**A-kinase anchor protein 5 (AKAP5) in Homo sapiens [P24588]**

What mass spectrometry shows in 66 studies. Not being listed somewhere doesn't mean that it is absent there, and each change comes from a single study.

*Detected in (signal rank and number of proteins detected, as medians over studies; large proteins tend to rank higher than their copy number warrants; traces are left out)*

- cerebral cortex — #1700 of 5600 (3 studies, 1300 to 2200)
- skin-derived mast cells — #1600 of 4100 (1 study)
- premotor cortex — #1500 of 3700 (1 study)
- CA1 region of hippocampus — #2000 of 5300 (1 study)
- frontal cortex — #2000 of 5100 (2 studies, 1800 to 2200)
- dorsolateral prefrontal cortex — #1500 of 2800 (1 study)
- temporal cortex — #2000 of 4800 (2 studies, 1600 to 2400)
- temporal lobe — #1800 of 3800 (1 study)
- perirhinal cortex — #2100 of 4900 (1 study)
- prefrontal cortex — #2800 of 8500 (1 study)
- hippocampus — #2000 of 4200 (3 studies, 1800 to 2500)
- adipose tissue mast cells — #1800 of 3000 (1 study)
- entorhinal cortex — #2400 of 4800 (1 study)
- brain — #2300 of 3800 (1 study)
- choroid plexus organoids — #3000 of 6300 (1 study)
- BeWo b30 cells — #2400 of 4000 (1 study)
- middle temporal gyrus — #2200 of 3200 (1 study)
- white matter — #3500 of 6900 (1 study)
- LNCaP cells — #3700 of 6300 (1 study)
- NB1 cells — #4000 of 6700 (1 study)
- ovarian clear cell carcinoma cells — #3900 of 6100 (1 study)
- Mast97 cells — #4700 of 8700 (1 study)
- HMC3 cells — #4600 of 8200 (1 study)
- MAST109 cells — #4800 of 8700 (1 study)
- KCNR cells — #5200 of 8700 (1 study)
- hippocampal graft (Homo sapiens with Mus musculus) — #5000 of 7600 (1 study)
- COR-L24 cells — #5300 of 8500 (1 study)
- SH-SY5Y cells — #5400 of 8700 (1 study)
- Caco-2 cells (Homo sapiens with Severe acute respiratory syndrome coronavirus 2) — #5100 of 7400 (1 study)
- HEK293 cells — #5500 of 8100 (2 studies, 4900 to 6100)
- A549 cells (Homo sapiens with Influenza A virus) — #5800 of 8600 (1 study)

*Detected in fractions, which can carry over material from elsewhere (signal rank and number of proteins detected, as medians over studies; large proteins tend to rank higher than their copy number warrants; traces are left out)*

- hippocampus, lysis buffer extract — #860 of 4300 (1 study)
- hippocampus, RIPA buffer extract — #890 of 4200 (1 study)

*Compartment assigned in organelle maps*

- plasma membrane — Flp-In 293 cells, U2OS cells, HCC827 cells, U251 cells, HEK293 cells, iNeurons, A549 cells

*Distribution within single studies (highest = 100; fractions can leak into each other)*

- prostate cancer cell lines 100, bone cancer cell lines 61, liver cancer cell lines 43, autonomic ganglia cancer cell lines 32, down to biliary tract cancer cell lines 5
- CAL-51 cells 100, HCC1419 cells 54, MCF7 cells 31, HCC1143 cells 30, down to SUM149PT cells 12
- TALL-104 cells 100, HPB-ALL cells 97, COG-LL-332h cells 72, HAL-01 cells 69, down to KOPN-8 cells 11

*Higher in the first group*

- gefitinib (24 h) vs untreated, both with control siRNA [human A431 epidermoid carcinoma cells]: 1.4x (n=3)
- gefitinib (48 h) vs untreated, both with control siRNA [human A431 epidermoid carcinoma cells]: 1.7x (n=3)
- EBV infection (7 days) vs uninfected [primary B cells isolated from human peripheral blood and cultured]: 1.5x (n=3)
- EBV infection (14 days) vs uninfected [primary B cells isolated from human peripheral blood and cultured]: 1.8x (n=3)
- chronic heat stress 39 °C for 4 days vs 37 °C, wild type [human HEK293T cells]: 2x (n=3)
- narciclasine (24 h) vs DMSO [human HMC3 microglial cells]: 1.7x (n=3)
- day 1 vs day 0 of neuronal differentiation [H9 human embryonic stem cells differentiating into induced neurons by NGN2 induction]: 1.4x (n=2)
- day 2 vs day 0 of neuronal differentiation [H9 human embryonic stem cells differentiating into induced neurons by NGN2 induction]: 1.7x (n=2)
- day 4 vs day 0 of neuronal differentiation [H9 human embryonic stem cells differentiating into induced neurons by NGN2 induction]: 1.5x (n=2)
- day 6 vs day 0 of neuronal differentiation [H9 human embryonic stem cells differentiating into induced neurons by NGN2 induction]: 1.6x (n=2)
- day 9 of differentiation vs day 0 iPSCs [human Ff-I01 iPSCs differentiated into hepatocyte-like cells in 2D culture]: 1.6x (n=3)
- day 11 of differentiation vs day 0 iPSCs [human Ff-I01 iPSCs differentiated into hepatocyte-like cells in 2D culture]: 2.4x (n=3)
- day 13 of differentiation vs day 0 iPSCs [human Ff-I01 iPSCs differentiated into hepatocyte-like cells in 2D culture]: 11x (n=3)
- day 17 of differentiation vs day 0 iPSCs [human Ff-I01 iPSCs differentiated into hepatocyte-like cells in 2D culture]: 29x (n=2)
- day 21 of differentiation vs day 0 iPSCs [human Ff-I01 iPSCs differentiated into hepatocyte-like cells in 2D culture]: 18x (n=3)
- long-term estrogen deprivation vs parental regular medium [human MCF7 breast cancer cells]: 6x (n=3)
- 5 uM brequinar (24 h) vs DMSO [human PaTu-8902 pancreatic cancer cells]: 1.9x (n=3)
- 500 nM brequinar (7 days) vs DMSO [human PaTu-8902 pancreatic cancer cells]: 2.3x (n=3)
- 5 uM brequinar (7 days) vs DMSO [human PaTu-8902 pancreatic cancer cells]: 2.5x (n=3)
- 5 uM brequinar (24 h) vs DMSO [human PaTu-8988T pancreatic cancer cells]: 1.6x (n=3)
- rosiglitazone vs DMSO (8 days) [in vitro differentiated human SGBS adipocytes]: 1.9x (n=3)
- 10 µM TBBPS vs DMSO (8 days) [in vitro differentiated human SGBS adipocytes]: 2.1x (n=4)
- 10 µM TCBPS vs DMSO (8 days) [in vitro differentiated human SGBS adipocytes]: 1.7x (n=4)
- FT671 vs DMSO, undifferentiated [human SH-SY5Y neuroblastoma cells]: quantified only in Undiff FT671 (n=3)

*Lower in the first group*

- EBV infection (2 days) vs uninfected [primary B cells isolated from human peripheral blood and cultured]: 1.6x (n=3)
- ancestral SARS-CoV-2 (7 days) vs not infected [human Calu-3 lung adenocarcinoma cells]: 1.4x (n=3)
- alpha variant SARS-CoV-2 (7 days) vs not infected [human Calu-3 lung adenocarcinoma cells]: 1.4x (n=3)
- colon tumour vs non-tumour mucosa [extracellular vesicles isolated from the interstitium of human colon tissue]: 2.9x (n=10)
- MG132 vs DMSO in complete medium [human HEK293T cells]: 1.9x (n=4)
- MG132 vs DMSO in cysteine-free medium [human HEK293T cells]: 1.9x (n=4)
- WEHI-092 (6 h) vs DMSO [human MDA-MB-231 breast cancer cells]: quantified only in control 6 h (n=5)
- semantic dementia vs non-demented controls [laser-microdissected grey matter of temporal cortex from human post-mortem brain]: 1.9x (n=22)

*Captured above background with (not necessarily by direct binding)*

- Kir2.1 wild-type BioID vs transmembrane control BioID [BirA*-FLAG bait BioID streptavidin pull-downs from human Flp-In T-REx 293 cells]: quantified only in Kir2.1 WT (n=3)
- EPHB6-BirA*-FLAG pull-down vs YFP-BirA*-FLAG control [streptavidin pull-downs from human Flp-In T-REx HEK293 cells expressing BirA* fusion proteins, treated with tetracycline and biotin]: quantified only in EPHB6 bait (n=3)
- LYN-miniTurbo pull-down vs GFP-miniTurbo, both DMSO [streptavidin pull-downs of miniTurbo proximity labelling in human Flp-In T-REx 293 cells]: 11x (n=3)
- wild-type PKA C alpha pull-down vs negative control [anti-FLAG pull-downs from human HEK293 cells]: quantified only in PKA Ca WT (n=2)
- EPHA2-BirA*-FLAG BioID vs YFP-BirA*-FLAG control [streptavidin pull-downs from human HEK293 T-REx cells expressing BirA*-FLAG fusions, induced with tetracycline and treated with biotin]: quantified only in EPHA2 BioID (n=3)

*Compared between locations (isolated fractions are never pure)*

- isolated cerebral vessels vs bulk cortical tissue [cortical brain tissue of healthy adult humans]: 4.2x lower (n=4)

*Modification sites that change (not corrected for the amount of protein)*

- S148 phosphorylation (P24588): SCF (30 min) vs untreated [human skin-derived mast cells cultured from skin]: 3.5x lower (n=3)
- S148 phosphorylation (P24588): SCF (30 min) vs untreated [human skin-derived mast cells cultured from foreskin tissue]: 3.5x lower (n=3)
- S178 phosphorylation (P24588): MRTX1257 (72 h) vs DMSO [human NCI-H358 lung cancer cells]: 1.4x higher (n=4)
- S178 phosphorylation (P24588): PIM3 overexpression vs control [human liver cancer cells]: 2x higher (n=3)
- S178 phosphorylation (P24588): vvDD-IL2 vaccinia virus infection vs mock [human PANC-1 pancreatic carcinoma cells]: 1.3x lower (n=4)
- S178 phosphorylation (P24588): SCF (8 min) vs untreated [human skin-derived mast cells cultured from skin]: 1.9x lower (n=3)
- S178 phosphorylation (P24588): SCF (30 min) vs untreated [human skin-derived mast cells cultured from skin]: 2x lower (n=3)
- S178 phosphorylation (P24588): SCF (8 min) vs untreated [human skin-derived mast cells cultured from foreskin tissue]: 1.9x lower (n=3)
- S178 phosphorylation (P24588): SCF (30 min) vs untreated [human skin-derived mast cells cultured from foreskin tissue]: 2x lower (n=3)
- S178 phosphorylation (P24588): 4 days vs 0 min of differentiation [human pluripotent stem cells differentiating into cerebral organoids]: 1.4x higher (n=4)
- S22 phosphorylation (P24588): DYRK1B-SFB overexpression (doxycycline, 36 h) vs DYRK1B control line [human RPE1 epithelial cells]: 2.5x higher (n=2)
- S22 phosphorylation (P24588): DYRK1A(WT)-SFB overexpression vs parental [human RPE-1 retinal pigment epithelial cells]: 1.6x higher (n=4)
- S22 phosphorylation (P24588): kinase-dead DYRK1A(K188R)-SFB vs wild-type DYRK1A-SFB overexpression [human RPE-1 retinal pigment epithelial cells]: 1.6x lower (n=4)
- S81 phosphorylation (P24588): 30 min anti-IgM stimulation vs unstimulated, both with DMSO solvent [human BL-2 Burkitt lymphoma cells]: 1.8x higher (n=2)
- S81 phosphorylation (P24588): SCF (30 min) vs untreated [human skin-derived mast cells cultured from skin]: 1.6x higher (n=3)
- S81 phosphorylation (P24588): SCF (8 min) vs untreated [human skin-derived mast cells cultured from skin]: quantified only in SCF 8 min (n=3)
- S81 phosphorylation (P24588): SCF (30 min) vs untreated [human skin-derived mast cells cultured from foreskin tissue]: 1.6x higher (n=3)